Title: PTPRN, Receptor-type tyrosine-protein phosphatase-like N in Homo sapiens

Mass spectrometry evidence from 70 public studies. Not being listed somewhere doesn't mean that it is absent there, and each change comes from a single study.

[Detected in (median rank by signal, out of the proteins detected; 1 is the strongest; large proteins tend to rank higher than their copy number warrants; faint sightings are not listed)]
- pancreatic islets: rank 450 of 5200 (2 studies, 270 to 630)
- pheochromocytoma cells: rank 450 of 3600 (1 study)
- urine: rank 400 of 1500 (5 studies, 270 to 760)
- cerebrospinal fluid: rank 340 of 870 (19 studies, middle half 270 to 410)
- paraganglioma: rank 780 of 3500 (1 study)
- pancreatic neuroendocrine neoplasm: rank 1400 of 7000 (1 study)
- perirhinal cortex: rank 1300 of 4900 (1 study)
- entorhinal cortex: rank 1300 of 4800 (1 study)
- hippocampus: rank 1400 of 4700 (2 studies)
- prefrontal cortex: rank 2000 of 8500 (1 study)
- CA1 region of hippocampus: rank 1600 of 5300 (1 study)
- seminal vesicle: rank 940 of 1800 (1 study)
- motor cortex: rank 1200 of 3000 (1 study)
- adrenal gland: rank 1800 of 6300 (1 study)
- placenta: rank 1200 of 2500 (1 study)
- stem cell-derived islets: rank 1600 of 4700 (1 study)
- adrenal medulla: rank 1100 of 2400 (1 study)
- pancreatic β-like cell spheroids: rank 1200 of 2400 (1 study)
- substantia nigra: rank 1800 of 5000 (2 studies, 1300 to 2300)
- TT cells: rank 2600 of 8100 (1 study)
- temporal lobe: rank 1800 of 3800 (1 study)
- iPSC-derived cortical neurons: rank 2100 of 4600 (1 study)
- craniopharyngioma: rank 1900 of 3600 (1 study)
- white matter: rank 2800 of 6900 (1 study)
- olfactory bulb: rank 1800 of 2700 (1 study)
- temporal cortex: rank 2500 of 4800 (2 studies, 2400 to 2700)
- brainstem: rank 2300 of 4000 (1 study)
- frontal cortex: rank 2300 of 3900 (4 studies, 1200 to 3900)
- premotor cortex: rank 2300 of 3700 (1 study)
- brain: rank 2500 of 4500 (4 studies, 1500 to 4400)
- middle temporal gyrus: rank 2200 of 3200 (1 study)
- cerebral cortex: rank 2900 of 5500 (4 studies, 1400 to 3400)
- parietal cortex: rank 2400 of 3700 (1 study)
- NB1 cells: rank 4500 of 6700 (1 study)
- KCNR cells: rank 5700 of 8700 (1 study)

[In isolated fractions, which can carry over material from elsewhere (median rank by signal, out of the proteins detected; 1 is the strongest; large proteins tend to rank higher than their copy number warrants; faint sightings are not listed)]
- cerebrospinal fluid, bead-enriched fraction: rank 320 of 1500 (1 study)
- NBL-S cells, plasma membrane: rank 620 of 4800 (1 study)
- hippocampus, RIPA buffer extract: rank 660 of 4200 (1 study)
- angular gyrus, sarkosyl-insoluble fraction: rank 1400 of 7500 (1 study)
- hippocampus, lysis buffer extract: rank 1100 of 4300 (1 study)
- neuroblastoma xenograft, plasma membrane: rank 1300 of 4500 (1 study)

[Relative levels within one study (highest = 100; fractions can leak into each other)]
- TT cells 100, COR-L24 cells 3

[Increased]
- human hiPSC-derived Ngn2-induced neurons vs human hiPSCs; Ngn2-induced neurons (18 days) vs hiPSCs: 16× (n=2)
- human iPSC-derived cells carrying doxycycline-inducible NGN2, cultured feeder-free; day 14 of neuronal induction vs undifferentiated iPSCs: quantified only in Day 14 neurons (n=3)
- human KOLF2.1J iPSCs differentiated into neurons in culture; day 10 of neuronal differentiation vs undifferentiated iPSCs: quantified only in day 10 (n=5)
- human KOLF2.1J iPSCs differentiated into neurons in culture; day 14 of neuronal differentiation vs undifferentiated iPSCs: quantified only in day 14 (n=5)
- human KOLF2.1J iPSCs differentiated into neurons in culture; day 21 of neuronal differentiation vs undifferentiated iPSCs: quantified only in day 21 (n=5)
- human KOLF2.1J iPSCs differentiated into neurons in culture; day 28 of neuronal differentiation vs undifferentiated iPSCs: quantified only in day 28 (n=5)

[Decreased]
- human iPSC-derived (KOLF2.1J) neurons differentiated for 21 days; H1N1 (MOI 5, 48 h) vs mock infection: 1.7× (n=3)
- human NB1 neuroblastoma cells; ALKAL2 with lorlatinib vs ALKAL2 alone, 24 h: 1.5× (n=2)
- laser-microdissected grey matter of temporal cortex from human post-mortem brain; semantic dementia vs non-demented controls: 1.5× (n=22)
- urine of adult people; CKD stage 5 vs healthy controls: 3.8× (n=6)
- urine of adult people; CKD stage 5 vs CKD stage 1: 2.8× (n=9)

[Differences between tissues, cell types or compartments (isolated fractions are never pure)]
- extracellular vesicles isolated by density gradient from postmortem brain tissue of individuals with Alzheimer's disease; density fraction 4 (endo-lysosomal-enriched EVs) vs fraction 1 (plasma membrane-enriched EVs): 2.5× higher (n=8)
- extracellular vesicles isolated by density gradient from postmortem brain tissue of individuals with Alzheimer's disease; density fraction 7 (mitochondria-enriched EVs) vs fraction 4 (endo-lysosomal-enriched EVs): 1.9× lower (n=8)
- cortical brain tissue of healthy adult humans; isolated cerebral vessels vs bulk cortical tissue: 12× lower (n=4)
- Homo sapiens cerebrospinal fluid; extracellular vesicles vs input CSF: 6.8× lower (n=2, technical repeats)
- Homo sapiens; islets vs exocrine tissue, non-pregnant: 16× higher (n=6)
- Homo sapiens; tumor cell compartment vs stroma compartment, primary tumor: quantified only in Primary tumor (n=12)